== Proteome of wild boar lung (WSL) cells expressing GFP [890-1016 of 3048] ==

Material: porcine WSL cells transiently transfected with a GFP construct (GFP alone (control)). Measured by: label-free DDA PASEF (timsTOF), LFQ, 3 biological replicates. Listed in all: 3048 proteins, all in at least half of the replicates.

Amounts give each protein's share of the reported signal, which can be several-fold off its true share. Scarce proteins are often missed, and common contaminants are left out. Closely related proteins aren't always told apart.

{"gene_or_accession": "ENSSSCP00000014524", "protein": "ENSSSCG00000013661 eukaryotic translation initiation factor 3 subunit G - VGNC Symbol VGNC:87619", "abundance (ppm)": 200, "detected_in": "3/3"}
{"gene_or_accession": "ENSSSCP00000064066", "protein": "ENSSSCG00000003491 aldo-keto reductase family 7 member A2 - NCBI gene (formerly Entrezgene) 100511331", "abundance (ppm)": 200, "detected_in": "3/3"}
{"gene_or_accession": "ENSSSCP00000063439", "protein": "ENSSSCG00000002269 methylenetetrahydrofolate dehydrogenase cyclohydrolase and formyltetrahydrofolate synthetase 1 - VGNC Symbol VGNC:90450", "abundance (ppm)": 200, "detected_in": "3/3"}
{"gene_or_accession": "TOP2A", "protein": "DNA topoisomerase 2-alpha", "abundance (ppm)": 200, "detected_in": "3/3"}
{"gene_or_accession": "ENSSSCP00000016263", "protein": "ENSSSCG00000015336 solute carrier family 25 member 13 - VGNC Symbol VGNC:92992", "abundance (ppm)": 200, "detected_in": "3/3"}
{"gene_or_accession": "ENSSSCP00000032003", "protein": "ENSSSCG00000033700 of 2 Hsap:translocase of inner mitochondrial membrane 23 homolog B - HGNC:23581", "abundance (ppm)": 200, "detected_in": "3/3"}
{"gene_or_accession": "ENSSSCP00000031889", "protein": "ENSSSCG00000011739 programmed cell death 10 - VGNC Symbol VGNC:91241", "abundance (ppm)": 200, "detected_in": "3/3"}
{"gene_or_accession": "ENSSSCP00000007910", "protein": "ENSSSCG00000007423 ubiquitin conjugating enzyme E2 C - VGNC Symbol VGNC:98390", "abundance (ppm)": 200, "detected_in": "3/3"}
{"gene_or_accession": "ENSSSCP00000023332", "protein": "ENSSSCG00000028310 down-regulator of transcription 1 - VGNC Symbol VGNC:87435", "abundance (ppm)": 200, "detected_in": "3/3"}
{"gene_or_accession": "ENSSSCP00000002919", "protein": "ENSSSCG00000002704 lysyl-tRNA synthetase 1 - VGNC Symbol VGNC:89302", "abundance (ppm)": 200, "detected_in": "3/3"}
{"gene_or_accession": "ENSSSCP00000006947", "protein": "ENSSSCG00000006520 secretory carrier membrane protein 3 - VGNC Symbol VGNC:92607", "abundance (ppm)": 200, "detected_in": "3/3"}
{"gene_or_accession": "ENSSSCP00000066956", "protein": "ENSSSCG00000030608 methionyl aminopeptidase 2 - VGNC Symbol VGNC:90152", "abundance (ppm)": 200, "detected_in": "3/3"}
{"gene_or_accession": "ENSSSCP00000019383", "protein": "ENSSSCG00000030510 fibrillarin - VGNC Symbol VGNC:88022", "abundance (ppm)": 200, "detected_in": "3/3"}
{"gene_or_accession": "ENSSSCP00000014135", "protein": "ENSSSCG00000013302 catalase - VGNC Symbol VGNC:86208", "abundance (ppm)": 200, "detected_in": "3/3"}
{"gene_or_accession": "ENSSSCP00000014150", "protein": "ENSSSCG00000013318 reticulocalbin 1 - VGNC Symbol VGNC:100849", "abundance (ppm)": 200, "detected_in": "3/3"}
{"gene_or_accession": "ENSSSCP00000003753", "protein": "ENSSSCG00000003458 chymotrypsin C - NCBI gene (formerly Entrezgene) 100520911", "abundance (ppm)": 200, "detected_in": "3/3"}
{"gene_or_accession": "ENSSSCP00000029637", "protein": "ENSSSCG00000012327 hydroxysteroid 17-beta dehydrogenase 10 - VGNC Symbol VGNC:98038", "abundance (ppm)": 200, "detected_in": "3/3"}
{"gene_or_accession": "ENSSSCP00000012823", "protein": "ENSSSCG00000012042 ATP synthase peripheral stalk subunit OSCP - NCBI gene (formerly Entrezgene) 733678", "abundance (ppm)": 200, "detected_in": "3/3"}
{"gene_or_accession": "ENSSSCP00000034014", "protein": "ENSSSCG00000010821 glutamyl-prolyl-tRNA synthetase 1 - VGNC Symbol VGNC:96283", "abundance (ppm)": 200, "detected_in": "3/3"}
{"gene_or_accession": "ENSSSCP00000051621", "protein": "ENSSSCG00000011676 of 1 Hsap:ATPase Na+/K+ transporting subunit beta 3 - HGNC:806", "abundance (ppm)": 200, "detected_in": "3/3"}
{"gene_or_accession": "ENSSSCP00000014234", "protein": "ENSSSCG00000013392 COPI coat complex subunit beta 1 - VGNC Symbol VGNC:99622", "abundance (ppm)": 200, "detected_in": "3/3"}
{"gene_or_accession": "ENSSSCP00000027111", "protein": "ENSSSCG00000022048 receptor accessory protein 5 - VGNC Symbol VGNC:92201", "abundance (ppm)": 200, "detected_in": "3/3"}
{"gene_or_accession": "ENSSSCP00000005280", "protein": "ENSSSCG00000004908 lectin mannose binding 1 - VGNC Symbol VGNC:89748", "abundance (ppm)": 200, "detected_in": "3/3"}
{"gene_or_accession": "ENSSSCP00000062353", "protein": "ENSSSCG00000028444 armadillo repeat containing 10 - VGNC Symbol VGNC:85527", "abundance (ppm)": 200, "detected_in": "3/3"}
{"gene_or_accession": "ENSSSCP00000025348", "protein": "ENSSSCG00000002722 DEAD-box helicase 19B - HGNC:2742", "abundance (ppm)": 200, "detected_in": "3/3"}
{"gene_or_accession": "ENSSSCP00000027080", "protein": "ENSSSCG00000021472 RNA polymerase II I and III subunit E - VGNC Symbol VGNC:91649", "abundance (ppm)": 190, "detected_in": "3/3"}
{"gene_or_accession": "ENSSSCP00000013856", "protein": "ENSSSCG00000013029 tRNA methyltransferase subunit 11-2 - VGNC Symbol VGNC:94445", "abundance (ppm)": 190, "detected_in": "3/3"}
{"gene_or_accession": "ENSSSCP00000040667", "protein": "ENSSSCG00000033757 FKBP prolyl isomerase 2 - VGNC Symbol VGNC:99652", "abundance (ppm)": 190, "detected_in": "2/3"}
{"gene_or_accession": "ENSSSCP00000070423", "protein": "ENSSSCG00000028855 guanine monophosphate synthase - VGNC Symbol VGNC:88516", "abundance (ppm)": 190, "detected_in": "3/3"}
{"gene_or_accession": "ENSSSCP00000025680", "protein": "ENSSSCG00000021118 G1 to S phase transition 1 - VGNC Symbol VGNC:88724", "abundance (ppm)": 190, "detected_in": "3/3"}
{"gene_or_accession": "ENSSSCP00000063578", "protein": "ENSSSCG00000012117 phosphoribosyl pyrophosphate synthetase 2 - NCBI gene (formerly Entrezgene) 100510993", "abundance (ppm)": 190, "detected_in": "3/3"}
{"gene_or_accession": "ENSSSCP00000027203", "protein": "ENSSSCG00000024125 karyopherin subunit alpha 3 - VGNC Symbol VGNC:89562", "abundance (ppm)": 190, "detected_in": "3/3"}
{"gene_or_accession": "ENSSSCP00000041752", "protein": "ENSSSCG00000038399 ATP synthase peripheral stalk subunit F6 - HGNC:847", "abundance (ppm)": 190, "detected_in": "3/3"}
{"gene_or_accession": "ENSSSCP00000039081", "protein": "ENSSSCG00000017346 elongation factor Tu GTP binding domain containing 2 - VGNC Symbol VGNC:87582", "abundance (ppm)": 190, "detected_in": "3/3"}
{"gene_or_accession": "ENSSSCP00000043593", "protein": "ENSSSCG00000017339 N-myristoyltransferase 1 - VGNC Symbol VGNC:90802", "abundance (ppm)": 190, "detected_in": "3/3"}
{"gene_or_accession": "ENSSSCP00000045766", "protein": "ENSSSCG00000036659 nipsnap homolog 2 - HGNC:4179", "abundance (ppm)": 190, "detected_in": "3/3"}
{"gene_or_accession": "ENSSSCP00000060526", "protein": "ENSSSCG00000017513 aminopeptidase puromycin sensitive - VGNC Symbol VGNC:98157", "abundance (ppm)": 190, "detected_in": "3/3"}
{"gene_or_accession": "ENSSSCP00000043965", "protein": "ENSSSCG00000031741 of 1 Hsap:ribonucleotide reductase regulatory subunit M2 - HGNC:10452", "abundance (ppm)": 190, "detected_in": "3/3"}
{"gene_or_accession": "ETFB", "protein": "Electron transfer flavoprotein subunit beta", "abundance (ppm)": 190, "detected_in": "3/3"}
{"gene_or_accession": "ENSSSCP00000051449", "protein": "ENSSSCG00000031380 MARCKS like 1 - VGNC Symbol VGNC:98498", "abundance (ppm)": 190, "detected_in": "3/3"}
{"gene_or_accession": "ENSSSCP00000043065", "protein": "ENSSSCG00000032164 proliferation and apoptosis adaptor protein 15 - VGNC Symbol VGNC:98181", "abundance (ppm)": 190, "detected_in": "3/3"}
{"gene_or_accession": "COX7C", "protein": "Cytochrome c oxidase subunit 7C, mitochondrial", "abundance (ppm)": 190, "detected_in": "3/3"}
{"gene_or_accession": "ENSSSCP00000020252", "protein": "ENSSSCG00000030421 GDP dissociation inhibitor 1 - VGNC Symbol VGNC:88405", "abundance (ppm)": 190, "detected_in": "3/3"}
{"gene_or_accession": "ENSSSCP00000018229", "protein": "ENSSSCG00000017206 growth factor receptor bound protein 2 - VGNC Symbol VGNC:88663", "abundance (ppm)": 190, "detected_in": "3/3"}
{"gene_or_accession": "ENSSSCP00000066603", "protein": "ENSSSCG00000008194 actin related protein 1B - VGNC Symbol VGNC:85050", "abundance (ppm)": 190, "detected_in": "3/3"}
{"gene_or_accession": "ENSSSCP00000022764", "protein": "ENSSSCG00000024168 aminoacyl tRNA synthetase complex interacting multifunctional protein 1 - VGNC Symbol VGNC:85202", "abundance (ppm)": 190, "detected_in": "3/3"}
{"gene_or_accession": "ENSSSCP00000032503", "protein": "ENSSSCG00000032031 glutaminyl-tRNA synthetase 1 - VGNC Symbol VGNC:92024", "abundance (ppm)": 190, "detected_in": "3/3"}
{"gene_or_accession": "ENSSSCP00000003965", "protein": "ENSSSCG00000003660 poly(A) binding protein cytoplasmic 4 - VGNC Symbol VGNC:98525", "abundance (ppm)": 190, "detected_in": "3/3"}
{"gene_or_accession": "ENSSSCP00000041285", "protein": "ENSSSCG00000031117 dihydrofolate reductase - NCBI gene (formerly Entrezgene) 100525912", "abundance (ppm)": 190, "detected_in": "3/3"}
{"gene_or_accession": "ENSSSCP00000007085", "protein": "ENSSSCG00000006644 ceramide synthase 2 - VGNC Symbol VGNC:86587", "abundance (ppm)": 190, "detected_in": "3/3"}
{"gene_or_accession": "ENSSSCP00000038299", "protein": "ENSSSCG00000032166 ATP synthase peripheral stalk subunit d - NCBI gene (formerly Entrezgene) 100512624", "abundance (ppm)": 190, "detected_in": "3/3"}
{"gene_or_accession": "ENSSSCP00000064504", "protein": "ENSSSCG00000000293 integrin subunit alpha 5 - VGNC Symbol VGNC:89236", "abundance (ppm)": 190, "detected_in": "3/3"}
{"gene_or_accession": "ENSSSCP00000043960", "protein": "ENSSSCG00000036988 proteasome assembly chaperone 4 - HGNC:21108", "abundance (ppm)": 190, "detected_in": "3/3"}
{"gene_or_accession": "ENSSSCP00000039970", "protein": "ENSSSCG00000023126 TAR DNA binding protein - VGNC Symbol VGNC:98624", "abundance (ppm)": 190, "detected_in": "3/3"}
{"gene_or_accession": "ENSSSCP00000046853", "protein": "ENSSSCG00000034131 thioredoxin domain containing 5 - VGNC Symbol VGNC:94608", "abundance (ppm)": 190, "detected_in": "3/3"}
{"gene_or_accession": "ENSSSCP00000024546", "protein": "ENSSSCG00000026990 family with sequence similarity 162 member A - VGNC Symbol VGNC:87918", "abundance (ppm)": 190, "detected_in": "3/3"}
{"gene_or_accession": "ENSSSCP00000014315", "protein": "ENSSSCG00000013467 small glutamine rich tetratricopeptide repeat containing alpha - VGNC Symbol VGNC:92803", "abundance (ppm)": 190, "detected_in": "3/3"}
{"gene_or_accession": "ENSSSCP00000066667", "protein": "ENSSSCG00000011603 transmembrane protein 43 - VGNC Symbol VGNC:99732", "abundance (ppm)": 190, "detected_in": "3/3"}
{"gene_or_accession": "ENSSSCP00000003724", "protein": "ENSSSCG00000003433 procollagen-lysine 2-oxoglutarate 5-dioxygenase 1 - VGNC Symbol VGNC:91566", "abundance (ppm)": 190, "detected_in": "3/3"}
{"gene_or_accession": "ENSSSCP00000039871", "protein": "ENSSSCG00000017198 acyl-CoA oxidase 1 - VGNC Symbol VGNC:85020", "abundance (ppm)": 190, "detected_in": "3/3"}
{"gene_or_accession": "ENSSSCP00000058726", "protein": "ENSSSCG00000031636 factor interacting with PAPOLA and CPSF1 - VGNC Symbol VGNC:98930", "abundance (ppm)": 190, "detected_in": "3/3"}
{"gene_or_accession": "ENSSSCP00000010699", "protein": "ENSSSCG00000010029 developmentally regulated GTP binding protein 1 - VGNC Symbol VGNC:87448", "abundance (ppm)": 190, "detected_in": "3/3"}
{"gene_or_accession": "ENSSSCP00000062287", "protein": "ENSSSCG00000000691 COP9 signalosome subunit 7A - VGNC Symbol VGNC:86902", "abundance (ppm)": 190, "detected_in": "3/3"}
{"gene_or_accession": "CMPK1", "protein": "UMP-CMP kinase", "abundance (ppm)": 190, "detected_in": "3/3"}
{"gene_or_accession": "ENSSSCP00000046741", "protein": "ENSSSCG00000005959 CYFIP related Rac1 interactor B - VGNC Symbol VGNC:97956", "abundance (ppm)": 190, "detected_in": "3/3"}
{"gene_or_accession": "ENSSSCP00000069219", "protein": "ENSSSCG00000010290 mitochondrial calcium uniporter - VGNC Symbol VGNC:90085", "abundance (ppm)": 190, "detected_in": "3/3"}
{"gene_or_accession": "ENSSSCP00000009470", "protein": "ENSSSCG00000008878 peptidylprolyl isomerase D - VGNC Symbol VGNC:98212", "abundance (ppm)": 180, "detected_in": "3/3"}
{"gene_or_accession": "ENSSSCP00000001580", "protein": "ENSSSCG00000026951 proteasome 20S subunit beta 8 - VGNC Symbol VGNC:91910", "abundance (ppm)": 180, "detected_in": "3/3"}
{"gene_or_accession": "RBM4B", "protein": "RNA-binding protein 4B", "abundance (ppm)": 180, "detected_in": "3/3"}
{"gene_or_accession": "ENSSSCP00000002579", "protein": "ENSSSCG00000002379 acylphosphatase 1 - NCBI gene (formerly Entrezgene) 100155997", "abundance (ppm)": 180, "detected_in": "3/3"}
{"gene_or_accession": "ENSSSCP00000048858", "protein": "ENSSSCG00000003493 capping actin protein of muscle Z-line subunit beta - VGNC Symbol VGNC:86184", "abundance (ppm)": 180, "detected_in": "3/3"}
{"gene_or_accession": "ENSSSCP00000072836", "protein": "ENSSSCG00000034314 LSM4 homolog U6 small nuclear RNA and mRNA degradation associated - VGNC Symbol VGNC:89874", "abundance (ppm)": 180, "detected_in": "3/3"}
{"gene_or_accession": "ENSSSCP00000014371", "protein": "ENSSSCG00000013524 mitochondrial contact site and cristae organizing system subunit 13 - VGNC Symbol VGNC:100171", "abundance (ppm)": 180, "detected_in": "3/3"}
{"gene_or_accession": "ENSSSCP00000061188", "protein": "ENSSSCG00000017104 NOP2/Sun RNA methyltransferase 2 - VGNC Symbol VGNC:90914", "abundance (ppm)": 180, "detected_in": "3/3"}
{"gene_or_accession": "ENSSSCP00000052524", "protein": "ENSSSCG00000017566 acyl-CoA synthetase family member 2 - VGNC Symbol VGNC:85031", "abundance (ppm)": 180, "detected_in": "3/3"}
{"gene_or_accession": "ENSSSCP00000058908", "protein": "ENSSSCG00000015710 actin related protein 3 - NCBI gene (formerly Entrezgene) 396738", "abundance (ppm)": 180, "detected_in": "3/3"}
{"gene_or_accession": "ENSSSCP00000052266", "protein": "ENSSSCG00000009511 serine/threonine kinase 24 - VGNC Symbol VGNC:98344", "abundance (ppm)": 180, "detected_in": "3/3"}
{"gene_or_accession": "ENSSSCP00000007627", "protein": "ENSSSCG00000007165 mitochondrial ribosomal protein S26 - VGNC Symbol VGNC:95601", "abundance (ppm)": 180, "detected_in": "3/3"}
{"gene_or_accession": "ENSSSCP00000023928", "protein": "ENSSSCG00000030150 UDP-glucose 6-dehydrogenase - VGNC Symbol VGNC:94686", "abundance (ppm)": 180, "detected_in": "3/3"}
{"gene_or_accession": "ENSSSCP00000032352", "protein": "ENSSSCG00000035209 acidic nuclear phosphoprotein 32 family member E - HGNC:16673", "abundance (ppm)": 180, "detected_in": "3/3"}
{"gene_or_accession": "ENSSSCP00000006046", "protein": "ENSSSCG00000005643 of 19 Hsap:golgin A6 family member D - HGNC:32204", "abundance (ppm)": 180, "detected_in": "3/3"}
{"gene_or_accession": "ENSSSCP00000067990", "protein": "ENSSSCG00000006512 farnesyl diphosphate synthase - VGNC Symbol VGNC:88077", "abundance (ppm)": 180, "detected_in": "3/3"}
{"gene_or_accession": "ENSSSCP00000053136", "protein": "ENSSSCG00000006752 cold shock domain containing E1 - VGNC Symbol VGNC:87029", "abundance (ppm)": 180, "detected_in": "3/3"}
{"gene_or_accession": "ENSSSCP00000045067", "protein": "ENSSSCG00000040989 G protein-coupled receptor class C group 5 member C - VGNC Symbol VGNC:98998", "abundance (ppm)": 180, "detected_in": "3/3"}
{"gene_or_accession": "ENSSSCP00000057869", "protein": "ENSSSCG00000038203 endothelial differentiation related factor 1 - VGNC Symbol VGNC:87547", "abundance (ppm)": 180, "detected_in": "3/3"}
{"gene_or_accession": "ENSSSCP00000007978", "protein": "ENSSSCG00000007487 prefoldin subunit 4 - NCBI gene (formerly Entrezgene) 100144532", "abundance (ppm)": 180, "detected_in": "3/3"}
{"gene_or_accession": "ENSSSCP00000007329", "protein": "ENSSSCG00000006874 palmdelphin - VGNC Symbol VGNC:91162", "abundance (ppm)": 180, "detected_in": "3/3"}
{"gene_or_accession": "ENSSSCP00000043601", "protein": "ENSSSCG00000002804 casein kinase 2 alpha 2 - VGNC Symbol VGNC:87042", "abundance (ppm)": 180, "detected_in": "3/3"}
{"gene_or_accession": "ENSSSCP00000040335", "protein": "ENSSSCG00000009916 acyl-CoA dehydrogenase short chain - VGNC Symbol VGNC:97862", "abundance (ppm)": 180, "detected_in": "3/3"}
{"gene_or_accession": "ATP2A2", "protein": "Sarcoplasmic/endoplasmic reticulum calcium ATPase 2", "abundance (ppm)": 180, "detected_in": "3/3"}
{"gene_or_accession": "ENSSSCP00000049341", "protein": "ENSSSCG00000015729 translin - VGNC Symbol VGNC:95556", "abundance (ppm)": 180, "detected_in": "3/3"}
{"gene_or_accession": "ENSSSCP00000065714", "protein": "ENSSSCG00000029183 SEC11 homolog A signal peptidase complex subunit - HGNC:17718", "abundance (ppm)": 180, "detected_in": "3/3"}
{"gene_or_accession": "ENSSSCP00000003417", "protein": "ENSSSCG00000003153 ferritin light chain - NCBI gene (formerly Entrezgene) 397035", "abundance (ppm)": 180, "detected_in": "3/3"}
{"gene_or_accession": "ENSSSCP00000070444", "protein": "ENSSSCG00000017707 TATA-box binding protein associated factor 15 - VGNC Symbol VGNC:93711", "abundance (ppm)": 180, "detected_in": "3/3"}
{"gene_or_accession": "ENSSSCP00000057925", "protein": "ENSSSCG00000016872 3-hydroxy-3-methylglutaryl-CoA synthase 1 - VGNC Symbol VGNC:88907", "abundance (ppm)": 180, "detected_in": "3/3"}
{"gene_or_accession": "ENSSSCP00000026452", "protein": "ENSSSCG00000028210 5 3-nucleotidase cytosolic - VGNC Symbol VGNC:90918", "abundance (ppm)": 180, "detected_in": "3/3"}
{"gene_or_accession": "ENSSSCP00000035241", "protein": "ENSSSCG00000023715 glucosamine (N-acetyl)-6-sulfatase - VGNC Symbol VGNC:103284", "abundance (ppm)": 180, "detected_in": "3/3"}
{"gene_or_accession": "ENSSSCP00000026048", "protein": "ENSSSCG00000021628 transmembrane protein 70 - VGNC Symbol VGNC:94204", "abundance (ppm)": 180, "detected_in": "3/3"}
{"gene_or_accession": "ENSSSCP00000043122", "protein": "ENSSSCG00000029163 branched chain amino acid transaminase 1 - VGNC Symbol VGNC:85773", "abundance (ppm)": 180, "detected_in": "3/3"}
{"gene_or_accession": "ENSSSCP00000034800", "protein": "ENSSSCG00000028228 exportin 1 - VGNC Symbol VGNC:95003", "abundance (ppm)": 180, "detected_in": "3/3"}
{"gene_or_accession": "ENSSSCP00000014656", "protein": "ENSSSCG00000013784 DnaJ heat shock protein family (Hsp40) member B1 - VGNC Symbol VGNC:96614", "abundance (ppm)": 180, "detected_in": "3/3"}
{"gene_or_accession": "ENSSSCP00000002041", "protein": "ENSSSCG00000001866 reticulocalbin 2 - VGNC Symbol VGNC:92181", "abundance (ppm)": 180, "detected_in": "3/3"}
{"gene_or_accession": "ENSSSCP00000027862", "protein": "ENSSSCG00000028542 heteroous nuclear ribonucleoprotein U like 2 - VGNC Symbol VGNC:99758", "abundance (ppm)": 180, "detected_in": "3/3"}
{"gene_or_accession": "ENSSSCP00000036224", "protein": "ENSSSCG00000032583 serine and arginine rich splicing factor 5 - VGNC Symbol VGNC:93476", "abundance (ppm)": 180, "detected_in": "3/3"}
{"gene_or_accession": "ENSSSCP00000037645", "protein": "ENSSSCG00000006653 endosulfine alpha - VGNC Symbol VGNC:87713", "abundance (ppm)": 180, "detected_in": "3/3"}
{"gene_or_accession": "HADHA", "protein": "Trifunctional enzyme subunit alpha, mitochondrial", "abundance (ppm)": 180, "detected_in": "3/3"}
{"gene_or_accession": "ENSSSCP00000066751", "protein": "ENSSSCG00000025248 phosphatidylinositol transfer protein alpha - VGNC Symbol VGNC:91464", "abundance (ppm)": 180, "detected_in": "3/3"}
{"gene_or_accession": "ENSSSCP00000021647", "protein": "ENSSSCG00000029944 fatty acid synthase - VGNC Symbol VGNC:88016", "abundance (ppm)": 180, "detected_in": "3/3"}
{"gene_or_accession": "DCPS", "protein": "m7GpppX diphosphatase", "abundance (ppm)": 180, "detected_in": "3/3"}
{"gene_or_accession": "ENSSSCP00000073651", "protein": "ENSSSCG00000037077 serine hydroxymethyltransferase 2 - VGNC Symbol VGNC:92856", "abundance (ppm)": 180, "detected_in": "3/3"}
{"gene_or_accession": "ENSSSCP00000067919", "protein": "ENSSSCG00000029262 golgi SNAP receptor complex member 1 - VGNC Symbol VGNC:88560", "abundance (ppm)": 180, "detected_in": "3/3"}
{"gene_or_accession": "ENSSSCP00000028300", "protein": "ENSSSCG00000012791 N-alpha-acetyltransferase 10 NatA catalytic subunit - VGNC Symbol VGNC:96746", "abundance (ppm)": 180, "detected_in": "3/3"}
{"gene_or_accession": "ENSSSCP00000070041", "protein": "ENSSSCG00000038422 thioredoxin related transmembrane protein 1 - VGNC Symbol VGNC:94247", "abundance (ppm)": 170, "detected_in": "3/3"}
{"gene_or_accession": "ENSSSCP00000022207", "protein": "", "abundance (ppm)": 170, "detected_in": "3/3"}
{"gene_or_accession": "ENSSSCP00000040189", "protein": "ENSSSCG00000023272 integrin linked kinase - VGNC Symbol VGNC:89121", "abundance (ppm)": 170, "detected_in": "3/3"}
{"gene_or_accession": "ENSSSCP00000039181", "protein": "ENSSSCG00000038031 cleavage and polyadenylation specific factor 6 - VGNC Symbol VGNC:86962", "abundance (ppm)": 170, "detected_in": "3/3"}
{"gene_or_accession": "ENSSSCP00000042011", "protein": "ENSSSCG00000013591 translocase of inner mitochondrial membrane 44 - VGNC Symbol VGNC:93990", "abundance (ppm)": 170, "detected_in": "3/3"}
{"gene_or_accession": "ENSSSCP00000021697", "protein": "ENSSSCG00000023318 methionyl-tRNA synthetase 1 - VGNC Symbol VGNC:90028", "abundance (ppm)": 170, "detected_in": "3/3"}
{"gene_or_accession": "ENSSSCP00000057251", "protein": "ENSSSCG00000040265 ubiquitin family domain containing 1 - VGNC Symbol VGNC:94658", "abundance (ppm)": 170, "detected_in": "3/3"}
{"gene_or_accession": "ENSSSCP00000040838", "protein": "ENSSSCG00000034782 vacuolar protein sorting 25 homolog - VGNC Symbol VGNC:94843", "abundance (ppm)": 170, "detected_in": "3/3"}
{"gene_or_accession": "ENSSSCP00000067215", "protein": "ENSSSCG00000013030 peroxiredoxin 5 - VGNC Symbol VGNC:91784", "abundance (ppm)": 170, "detected_in": "3/3"}
{"gene_or_accession": "ENSSSCP00000043087", "protein": "ENSSSCG00000008701 LDL receptor related protein associated protein 1 - VGNC Symbol VGNC:89823", "abundance (ppm)": 170, "detected_in": "3/3"}
{"gene_or_accession": "ENSSSCP00000032181", "protein": "ENSSSCG00000021821 myosin IC - VGNC Symbol VGNC:90526", "abundance (ppm)": 170, "detected_in": "3/3"}
{"gene_or_accession": "ENSSSCP00000021016", "protein": "ENSSSCG00000028698 coiled-coil domain containing 47 - VGNC Symbol VGNC:97916", "abundance (ppm)": 170, "detected_in": "3/3"}
{"gene_or_accession": "ENSSSCP00000074274", "protein": "ENSSSCG00000037772 ATP synthase peripheral stalk-membrane subunit b - VGNC Symbol VGNC:85659", "abundance (ppm)": 170, "detected_in": "3/3"}
{"gene_or_accession": "ENSSSCP00000059957", "protein": "ENSSSCG00000012811 VHL binding protein 1 - NCBI gene (formerly Entrezgene) 100514622", "abundance (ppm)": 170, "detected_in": "3/3"}
{"gene_or_accession": "ENSSSCP00000012534", "protein": "", "abundance (ppm)": 170, "detected_in": "3/3"}